Ccdc160 – Coiled-coil domain-containing protein 160 in Mus musculus [Q3UYG1]

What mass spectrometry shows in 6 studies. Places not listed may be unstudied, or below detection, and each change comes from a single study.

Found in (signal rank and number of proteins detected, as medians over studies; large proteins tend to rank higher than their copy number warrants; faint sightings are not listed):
- testis; #4600 of 8900 (2 studies, 4100 to 5100)
- embryonic stem cells; #4700 of 7200 (3 studies, 3000 to 4800)

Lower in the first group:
- 48 h of epiblast-like cell induction vs untreated [mouse embryonic stem cells (E14TG2a) differentiated towards epiblast-like cells]: 2.2x (n=4)
- 72 h of epiblast-like cell induction vs untreated [mouse embryonic stem cells (E14TG2a) differentiated towards epiblast-like cells]: 1.5x (n=4)

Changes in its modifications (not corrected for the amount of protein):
- S116 phosphorylation (Q3UYG1): norepinephrine (30 min) vs untreated [isolated pancreatic islets of mice]: 1.4x lower (n=3)